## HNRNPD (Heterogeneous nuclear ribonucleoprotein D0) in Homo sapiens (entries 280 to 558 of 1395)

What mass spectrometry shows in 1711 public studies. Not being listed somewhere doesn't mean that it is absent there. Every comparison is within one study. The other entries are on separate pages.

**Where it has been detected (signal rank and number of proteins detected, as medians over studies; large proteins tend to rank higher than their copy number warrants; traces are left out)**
acute myeloid leukemia cells  rank 130 of 4300 (1 study)
C3A cells  rank 110 of 3400 (1 study)
JSQ-3 cells  rank 110 of 3300 (1 study)
pericytes (Homo sapiens with Human immunodeficiency virus 1 with Severe acute respiratory syndrome coronavirus 2)  rank 160 of 6500 (1 study)
aortic smooth muscle cells  rank 140 of 5300 (1 study)
astrocytes (Homo sapiens with Severe acute respiratory syndrome coronavirus 2)  rank 150 of 5600 (1 study)
colon cancer cells  rank 150 of 6100 (1 study)
skin tumor  rank 120 of 3500 (2 studies, 98 to 140)
HGEK-16 gingival keratinocytes (Homo sapiens with Aggregatibacter actinomycetemcomitans)  rank 110 of 3300 (1 study)
HGEK-16 gingival keratinocytes (Homo sapiens with Aggregatibacter aphrophilus)  rank 110 of 3300 (1 study)
mature monocyte-derived dendritic cells  rank 120 of 3800 (1 study)
induced neurons  rank 150 of 5900 (5 studies, 63 to 300)
HL-60 cells  rank 120 of 3800 (5 studies, 35 to 220)
KM12L4a cells  rank 150 of 5600 (1 study)
HUVEC-CS cells  rank 150 of 5900 (1 study)
SW480 cells  rank 160 of 6500 (9 studies, middle half 120 to 200)
SK-HEP-1 cells  rank 120 of 3600 (1 study)
umbilical cord blood  rank 94 of 2200 (1 study)
cardiac microtissue  rank 120 of 3300 (1 study)
HSC-6 cells  rank 120 of 3200 (1 study)
outer foreskin  rank 50 of 600 (1 study)
PL45 cells  rank 100 of 2500 (1 study)
22Rv1 cells  rank 150 of 5100 (9 studies, middle half 110 to 170)
spleen  rank 120 of 3200 (1 study)
umbilical vein endothelial cells  rank 130 of 4100 (6 studies, 88 to 160)
OCI-AML3 cells  rank 140 of 4300 (3 studies, 110 to 840)
low-grade serous ovarian carcinoma cell lines  rank 150 of 5500 (1 study)
inner foreskin  rank 50 of 580 (1 study)
U1 cells (Homo sapiens with Human immunodeficiency virus 1)  rank 170 of 6400 (1 study)
LS180 cells  rank 220 of 11000 (1 study)
adipose-derived stem cells  rank 120 of 3100 (1 study)
Ewing sarcoma xenograft tumors (Homo sapiens with Mus musculus)  rank 160 of 5600 (1 study)
C-28/I2 cells  rank 130 of 3800 (1 study)
LUHMES cells  rank 140 of 4700 (2 studies, 57 to 230)
OCI-AML5 cells  rank 160 of 5900 (1 study)
CD8+ T cells  rank 100 of 2400 (4 studies, 60 to 280)
H1299 cells  rank 180 of 7300 (3 studies, 180 to 560)
C1R cells  rank 100 of 2200 (1 study)
BEAS-2B cells  rank 110 of 2500 (3 studies, 59 to 110)
A375 cells  rank 160 of 5600 (16 studies, middle half 110 to 190)
transplanted colon organoids  rank 150 of 4700 (1 study)
HGEK-16 gingival keratinocytes (Homo sapiens with Aggregatibacter aphrophilus with Aggregatibacter actinomycetemcomitans)  rank 120 of 3300 (1 study)
TEX cells  rank 180 of 6800 (1 study)
glioblastoma stem cells  rank 120 of 2900 (2 studies)
blood outgrowth endothelial cells  rank 200 of 8300 (1 study)
midbrain organoids  rank 140 of 4400 (2 studies, 93 to 200)
MDA-MB-231 cells  rank 140 of 4100 (40 studies, middle half 99 to 230)
Huh7 cells (Homo sapiens with Dengue virus)  rank 94 of 1800 (1 study)
RS4;11 cells  rank 170 of 5800 (1 study)
monocyte-derived mature dendritic cells (Homo sapiens with Human alphaherpesvirus 1)  rank 140 of 3900 (1 study)
SIG-M5 cells  rank 170 of 5800 (1 study)
SQ20B cells  rank 130 of 3200 (1 study)
jejunal mucosa  rank 180 of 6400 (1 study)
MDA-MB-231-LM2 cells  rank 170 of 5600 (1 study)
ARPE-19 cells  rank 180 of 6600 (2 studies, 180 to 190)
HUVEC  rank 180 of 6000 (7 studies, 52 to 450)
metastatic tumor  rank 100 of 2100 (1 study)
HPNE cells  rank 160 of 4900 (1 study)
SNU-387 cells  rank 180 of 6300 (2 studies, 150 to 210)
JHOC-5 cells  rank 190 of 6900 (2 studies, 140 to 240)
Panc-1 cells  rank 170 of 5300 (9 studies, middle half 99 to 200)
HK-2 cells  rank 160 of 4600 (2 studies, 85 to 230)
MIA PaCa-2 cells  rank 160 of 5100 (13 studies, middle half 110 to 190)
MDA-MB-415 cells  rank 150 of 4000 (1 study)
high-grade glioma  rank 140 of 3500 (2 studies, 61 to 210)
iPSC-derived astrocytes (Homo sapiens with JC polyomavirus)  rank 200 of 7600 (1 study)
monocyte-derived mature dendritic cells (Homo sapiens with Human alphaherpesvirus 2)  rank 140 of 3900 (1 study)
HFFF-TERT fibroblasts (Homo sapiens with human cytomegalovirus)  rank 180 of 5800 (1 study)
KGN cells  rank 150 of 4100 (3 studies, 87 to 150)
low-density neutrophils  rank 130 of 3200 (1 study)
OE19 cells  rank 130 of 3200 (1 study)
iPSC-derived cardioids  rank 160 of 4600 (1 study)
MDA-MB-435 cells  rank 110 of 2000 (1 study)
bone marrow plasma cells  rank 170 of 4900 (2 studies, 95 to 240)
MD55A3 cells  rank 210 of 7700 (1 study)
SK-OV-3 cells  rank 140 of 3400 (6 studies, 50 to 190)
RPTEC/TERT1 cells  rank 140 of 3300 (2 studies, 120 to 150)
mature monocyte-derived dendritic cells (Homo sapiens with human herpesvirus 2)  rank 150 of 3800 (1 study)
SNU-423 cells  rank 190 of 6600 (1 study)
cortical organoids  rank 170 of 4800 (5 studies, 85 to 1000)
air-liquid interface bronchial epithelial cultures (Homo sapiens with Rhinovirus C)  rank 110 of 1900 (1 study)
monocyte-derived mature dendritic cells  rank 150 of 3900 (1 study)
granulosa cells  rank 150 of 4000 (4 studies, 99 to 640)
DAOY cells  rank 190 of 5900 (2 studies, 160 to 210)
THP-1 cells (Homo sapiens with Semliki Forest virus)  rank 170 of 4900 (1 study)
iPSC-derived cortical neurons  rank 180 of 5500 (2 studies, 38 to 320)
DU145 cells  rank 190 of 6200 (2 studies, 170 to 220)
MCF10A cells  rank 140 of 3400 (11 studies, middle half 110 to 200)
ChiPS4 cells  rank 150 of 3900 (1 study)
NCI-H929 cells  rank 230 of 8500 (1 study)
HFF-1 cells (Homo sapiens with Monkeypox virus)  rank 140 of 3000 (1 study)
mature monocyte-derived dendritic cells (Homo sapiens with human herpesvirus 1)  rank 150 of 3800 (1 study)
WM239A cells  rank 210 of 7200 (1 study)
EGI-1 cells  rank 190 of 5800 (1 study)
KM12 cells  rank 180 of 5500 (2 studies, 89 to 280)
THP-1 macrophages  rank 140 of 3200 (11 studies, middle half 130 to 190)
BT-20 cells  rank 200 of 6000 (2 studies, 120 to 270)
jejunal enterocytes  rank 200 of 6200 (1 study)
U251 cells  rank 190 of 5400 (3 studies, 110 to 220)
AsPC-1 cells  rank 160 of 4000 (3 studies, 150 to 200)
MCF7 cells  rank 170 of 4200 (37 studies, middle half 120 to 330)
dermal lymphatic endothelial cells  rank 180 of 4600 (1 study)
iPSC-derived neural cells  rank 230 of 8300 (1 study)
Huh7 cells (Homo sapiens with Poliovirus)  rank 110 of 1800 (1 study)
OSU-CLL cells  rank 75 of 840 (1 study)
143B cells  rank 170 of 4500 (1 study)
RD cells (Homo sapiens with Enterovirus A71)  rank 130 of 2600 (1 study)
THP-1 macrophages (Homo sapiens with Vaccinia virus)  rank 220 of 7200 (1 study)
lentoid bodies  rank 240 of 8700 (1 study)
SK-N-BE(2) cells (Homo sapiens with Human alphaherpesvirus 3)  rank 200 of 5600 (1 study)
A-498 cells  rank 190 of 5300 (2 studies, 140 to 240)
SW1710 cells  rank 130 of 2500 (1 study)
adipose tissue mast cells  rank 140 of 3000 (1 study)
OCI cells  rank 140 of 2900 (1 study)
PC-3 and PC-3M cells  rank 140 of 2600 (1 study)
SUM159PT cells  rank 200 of 5600 (6 studies, 77 to 820)
A1847 cells  rank 180 of 4400 (1 study)
LNCaP cells  rank 190 of 5000 (8 studies, middle half 140 to 390)
ovarian tumor  rank 230 of 7300 (3 studies, 200 to 240)
stem cell-derived cardiomyocyte aggregates  rank 170 of 4000 (1 study)
Huh7 cells (Homo sapiens with MERS coronavirus)  rank 220 of 6900 (1 study)
CFPAC-1 cells  rank 130 of 2200 (2 studies, 120 to 130)
KURAMOCHI cells  rank 190 of 5100 (1 study)
NCI-H1975 cells  rank 200 of 5500 (2 studies, 170 to 240)
HPAF-II cells  rank 170 of 3800 (2 studies, 150 to 180)
pancreatic stellate cells  rank 140 of 2600 (2 studies, 69 to 210)
NB1 cells  rank 250 of 8300 (2 studies, 150 to 350)
skeletal muscle organoids  rank 83 of 920 (1 study)
thyroid gland  rank 170 of 4000 (3 studies, 120 to 190)
stem cell-derived cerebral organoids  rank 210 of 5600 (1 study)
bone marrow mesenchymal progenitor cells  rank 160 of 3500 (1 study)
OCI-Ly1 cells  rank 250 of 7900 (1 study)
WM989-A6-G3 cells  rank 47 of 280 (1 study)
KG-1 cells  rank 220 of 6000 (1 study)
HepAD38 cells  rank 190 of 4400 (1 study)
skin mast cells  rank 150 of 2900 (1 study)
THP-1 cells (Homo sapiens with Mycobacterium marinum)  rank 160 of 3100 (1 study)
iPSC-derived podocytes  rank 160 of 3400 (1 study)
LNCaP-abl cells  rank 120 of 1900 (1 study)
HaCaT cells (Homo sapiens with Human alphaherpesvirus 1)  rank 220 of 5800 (1 study)
D283 Med cells  rank 280 of 9600 (1 study)
UM-UC-3 cells  rank 180 of 4100 (2 studies, 170 to 200)
H4 cells  rank 210 of 5100 (1 study)
rectal cancer  rank 180 of 4000 (1 study)
pericytes  rank 230 of 6500 (1 study)
pancreatic ductal adenocarcinoma cells  rank 110 of 1400 (1 study)
SW1463 cells  rank 270 of 8600 (1 study)
U2OS cells  rank 200 of 4800 (20 studies, middle half 130 to 300)
articular chondrocytes  rank 180 of 4000 (2 studies, 61 to 310)
valve interstitial cells  rank 260 of 7600 (1 study)
iPSC-derived skeletal muscle cells  rank 100 of 1200 (1 study)
H1975 cells  rank 160 of 3000 (1 study)
SK-MEL-239 cells  rank 200 of 4700 (1 study)
head and neck squamous cell carcinoma tumor  rank 280 of 9200 (1 study)
SUIT-2 cells  rank 140 of 2300 (2 studies, 140 to 150)
NCI-H1650 cells  rank 170 of 3300 (1 study)
92-1 cells  rank 160 of 2900 (1 study)
fibroblasts  rank 220 of 5700 (6 studies, 98 to 430)
2102Ep cells  rank 170 of 3200 (1 study)
SCC-25 cells  rank 170 of 3300 (1 study)
H1688 cells  rank 140 of 2200 (1 study)
H226 cells  rank 170 of 3100 (1 study)
liver sinusoidal endothelial cells  rank 250 of 6800 (1 study)
SiHa cells (Homo sapiens with Human papillomavirus type 16)  rank 190 of 3900 (1 study)
JJN-3 cells  rank 280 of 8400 (1 study)
VM-Cub-1 cells  rank 150 of 2400 (1 study)
placental villi  rank 170 of 3200 (1 study)
Caco-2 cells  rank 200 of 4500 (7 studies, 97 to 770)
A549 cells (Homo sapiens with Influenza A virus)  rank 260 of 7100 (4 studies, 120 to 360)
LNCaP AI cells  rank 250 of 6700 (1 study)
KBM-7 cells  rank 270 of 7500 (1 study)
CaOV3 cells  rank 220 of 5000 (1 study)
1BR3-hTERT cells  rank 260 of 7400 (1 study)
microglia  rank 260 of 7200 (1 study)
HPAC cells  rank 150 of 2400 (3 studies, 87 to 160)
differentiated neural progenitor cells  rank 240 of 5900 (1 study)
SCC13 cells  rank 200 of 4400 (1 study)
monocytes  rank 170 of 2900 (4 studies, 110 to 1200)
A431 cells  rank 240 of 6200 (4 studies, 78 to 490)
adrenal gland  rank 250 of 6300 (3 studies, 170 to 280)
cytotrophoblast progenitor cells  rank 170 of 2900 (1 study)
OE33 cells  rank 210 of 4600 (2 studies, 150 to 270)
colorectal tumor  rank 200 of 4000 (5 studies, 140 to 520)
A549 cells (Homo sapiens with Human adenovirus C serotype 5)  rank 240 of 5600 (1 study)
PC-3 cells  rank 240 of 5800 (8 studies, middle half 200 to 380)
NCI-H1568 cells  rank 270 of 7200 (1 study)
glioblastoma tumor  rank 180 of 3100 (1 study)
NCI-H2030 cells  rank 240 of 5600 (2 studies)
UPMM3 cells  rank 180 of 3200 (1 study)
BPH1 cells  rank 130 of 1600 (1 study)
Caco-2 cells (Homo sapiens with Severe acute respiratory syndrome coronavirus 2)  rank 230 of 5100 (4 studies, 95 to 340)
pancreatic cancer cell lines  rank 190 of 3500 (1 study)
KM12C cells  rank 270 of 6800 (1 study)
iPSC-derived microglia  rank 220 of 4800 (4 studies, 120 to 650)
pancreatic cancer cells  rank 260 of 6300 (3 studies, 64 to 350)
WPMY-1 cells  rank 180 of 3100 (1 study)
A549 cells (Homo sapiens with Simian adenovirus Y25 with Severe acute respiratory syndrome coronavirus 2)  rank 260 of 6400 (1 study)
medial ganglionic eminence  rank 91 of 760 (1 study)
NCI-H838 cells  rank 180 of 3100 (1 study)
menstrual blood-derived mesenchymal stem cells  rank 120 of 1300 (1 study)
breast cell lines  rank 160 of 2300 (1 study)
N/TERT keratinocytes  rank 230 of 4700 (1 study)
lateral ganglionic eminence  rank 93 of 770 (1 study)
lung airway cells  rank 130 of 1500 (1 study)
striatum  rank 97 of 840 (1 study)
prostate  rank 170 of 2500 (5 studies, 130 to 180)
NCI-H23 cells  rank 260 of 6100 (2 studies, 160 to 370)
MDA-MB-436 cells  rank 140 of 1600 (1 study)
circulating osteoprogenitor cells  rank 180 of 2900 (1 study)
fibroblasts (Homo sapiens with Human betaherpesvirus 5)  rank 280 of 6900 (1 study)
epidermis of skin equivalent  rank 210 of 3700 (1 study)
ovary  rank 210 of 3600 (2 studies, 160 to 250)
ERα-CALUX cells  rank 240 of 4700 (1 study)
iPS cells  rank 200 of 3400 (5 studies, 68 to 250)
placental villi (Homo sapiens with Zika virus)  rank 200 of 3200 (1 study)
HaCaT cells  rank 170 of 2300 (10 studies, middle half 130 to 200)
786-O cells  rank 150 of 1900 (2 studies, 110 to 190)
ascending colon  rank 160 of 2300 (1 study)
neuroblastoma cells  rank 140 of 1600 (3 studies, 59 to 200)
glioblastoma  rank 200 of 3400 (8 studies, middle half 180 to 270)
SeAx cells  rank 210 of 3500 (1 study)
HEK293T cells (Homo sapiens with Human immunodeficiency virus 1)  rank 99 of 800 (1 study)
SW480 and SW620 cells  rank 210 of 3700 (1 study)
patient-derived tumoroids  rank 290 of 6600 (1 study)
A549-hACE2 cells (Homo sapiens with Severe acute respiratory syndrome coronavirus 2)  rank 290 of 6700 (1 study)
breast tumor  rank 200 of 3200 (9 studies, middle half 140 to 330)
A549-hACE2 cells  rank 290 of 6700 (1 study)
retinal pigment epithelium  rank 300 of 7100 (1 study)
monocytes (Homo sapiens with Zika virus)  rank 190 of 2800 (1 study)
HCC827 cells  rank 240 of 4500 (2 studies, 210 to 270)
ovarian carcinoma  rank 240 of 4400 (1 study)
myotubes  rank 180 of 2500 (3 studies, 100 to 180)
blood neutrophils  rank 230 of 3900 (8 studies, middle half 200 to 310)
DLD-1 cells  rank 220 of 3800 (9 studies, middle half 170 to 270)
limbal epithelial stem cells  rank 230 of 4100 (1 study)
pancreatic islets  rank 250 of 4700 (3 studies, 91 to 710)
LX-2 cells  rank 310 of 7300 (2 studies, 250 to 370)
U-87 MG cells  rank 260 of 5200 (4 studies, 140 to 1600)
BJ-5ta cells  rank 290 of 6400 (1 study)
enteroids  rank 290 of 6300 (1 study)
neural retina  rank 100 of 810 (1 study)
tumor pericytes  rank 280 of 5600 (1 study)
Hs 578T cells  rank 280 of 5600 (2 studies, 250 to 310)
QH cells  rank 220 of 3500 (1 study)
bone marrow mesenchymal stromal cells  rank 260 of 4800 (2 studies, 160 to 350)
A549 cells  rank 290 of 6100 (32 studies, middle half 190 to 390)
pancreatic tumor epithelium  rank 210 of 3200 (1 study)
coronary artery endothelial cells  rank 240 of 3900 (4 studies, 160 to 370)
pancreatic β-like cell spheroids  rank 180 of 2400 (1 study)
craniopharyngioma  rank 230 of 3600 (1 study)
tumor interstitial fluid  rank 140 of 1400 (2 studies, 130 to 150)
synovial fibroblasts  rank 240 of 4100 (2 studies, 220 to 260)
MFM223 and MDA-MB-231 cells  rank 320 of 6900 (1 study)
MDA-MB-468 cells  rank 290 of 5600 (5 studies, 120 to 300)
astrocytes  rank 240 of 4000 (3 studies, 240 to 300)
iPSC-derived retinal pigment epithelium  rank 340 of 7600 (1 study)
renal proximal tubular epithelial cells (Homo sapiens with BK polyomavirus)  rank 340 of 7500 (1 study)
SKOV3-IP1 cells  rank 310 of 6300 (1 study)
skin-derived mast cells  rank 250 of 4100 (1 study)
SK-MEL-28 cells  rank 330 of 7000 (2 studies, 280 to 370)
UPMD2 cells  rank 220 of 3200 (1 study)
renal proximal tubular epithelial cells  rank 340 of 7500 (1 study)
HFF-1 cells  rank 270 of 4700 (4 studies, 140 to 420)
Caki-2 cells  rank 180 of 2100 (2 studies, 140 to 220)
iPSC-derived neuronal cells  rank 350 of 7600 (1 study)
dermal fibroblasts  rank 290 of 5300 (10 studies, middle half 130 to 390)
skin organoid epidermis  rank 330 of 7100 (1 study)
UPMM2 cells  rank 220 of 3000 (1 study)
MNT-1 cells  rank 300 of 5800 (2 studies, 180 to 430)
Burkitt lymphoma tumor  rank 280 of 4900 (1 study)
monocyte-derived dendritic cells  rank 190 of 2100 (1 study)
placenta  rank 160 of 1600 (3 studies, 130 to 250)
KKU-100 cells  rank 46 of 130 (1 study)
keratinocytes  rank 260 of 4100 (6 studies, 120 to 470)
bladder cancer cell lines  rank 290 of 4900 (1 study)
A549-ACE2 cells (Homo sapiens with Severe acute respiratory syndrome coronavirus 2)  rank 310 of 5700 (3 studies, 150 to 750)
T24 cells  rank 270 of 4400 (4 studies, 160 to 630)
RPE1 cells  rank 220 of 3000 (6 studies, 110 to 330)
podocytes  rank 210 of 2700 (2 studies, 200 to 230)